**XP_017263319.1, creatine kinase B-type in Kryptolebias marmoratus**

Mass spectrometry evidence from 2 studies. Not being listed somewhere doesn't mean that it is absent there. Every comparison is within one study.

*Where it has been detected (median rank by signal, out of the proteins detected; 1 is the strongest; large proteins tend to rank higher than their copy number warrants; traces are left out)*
• gonad  rank 66 of 370 (1 study)
• brain  rank 460 of 810 (1 study)
• forebrain  rank 570 of 1200 (1 study)